Slc6a14, Sodium- and chloride-dependent neutral and basic amino acid transporter B(0+), Mus musculus

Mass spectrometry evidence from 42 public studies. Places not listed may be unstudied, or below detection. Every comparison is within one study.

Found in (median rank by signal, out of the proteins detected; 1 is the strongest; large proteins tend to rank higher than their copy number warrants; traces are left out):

- intestinal epithelial cells; no. 790 of 7300 (1 study)
- tear fluid; no. 570 of 1300 (2 studies, 410 to 720)
- large intestine; no. 1600 of 7300 (1 study)
- distal colon; no. 1500 of 6000 (1 study)
- bronchoalveolar lavage fluid; no. 740 of 1500 (2 studies, 84 to 1400)
- proximal colon; no. 1600 of 5900 (1 study)
- colon epithelial cells; no. 1700 of 5800 (4 studies, 1200 to 2600)
- colon epithelium (Mus musculus with Citrobacter rodentium); no. 1900 of 6300 (1 study)
- colon; no. 2300 of 7500 (5 studies, 2200 to 3300)
- lung; no. 2000 of 5800 (15 studies, middle half 1500 to 2600)
- saliva; no. 1900 of 2700 (1 study)
- cecum; no. 2500 of 4200 (1 study)
- liver-recruited macrophages; no. 3100 of 4600 (1 study)
- lung tumor; no. 3800 of 5500 (1 study)
- paw skin; no. 4800 of 6900 (2 studies, 4400 to 5200)

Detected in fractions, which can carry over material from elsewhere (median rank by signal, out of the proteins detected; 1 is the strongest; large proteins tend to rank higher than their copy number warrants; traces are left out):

- lung, extracellular vesicles; no. 830 of 3600 (1 study)

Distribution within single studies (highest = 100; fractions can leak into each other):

- lung 100
- lung 100, large intestine 94

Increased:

- 14-week-old vs 4-week-old females [paw skin (dermis and epidermis) of C57BL/6J mice]: 1.6-fold (n=4)
- imiquimod with vehicle gel vs vehicle gel only [back skin of adult mice]: quantified only in IMQ + vehicle (n=6)

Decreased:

- Foxn1 overexpression vs GFP control, both in normoxia [cultured mouse keratinocytes co-cultured with dermal fibroblasts]: 1.8-fold
- Foxn1 overexpression vs GFP control, both in hypoxia [cultured mouse keratinocytes co-cultured with dermal fibroblasts]: 1.6-fold
- bleomycin-induced fibrosis at day 28 vs healthy day 0 [lung tissue of mice]: 1.6-fold (n=4)
- bleomycin vs saline, in Vcan heterozygous mice [lung tissue of mice]: 2-fold (n=3)
- bleomycin (21 days) vs PBS, in wild type [lung of adult C57BL/6J mice]: 1.5-fold (n=3)

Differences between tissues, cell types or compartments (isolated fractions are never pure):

- distal vs proximal colon epithelium [Mus musculus]: 1.7-fold higher (n=4)
- lung vs kidney [Mus musculus]: quantified only in lung (n=3)
- lung vs liver, ZT7 [Mus musculus nuclear extract]: quantified only in Lung ZT7 (n=3)
- lung vs liver, ZT10 [Mus musculus nuclear extract]: quantified only in Lung ZT10 (n=3)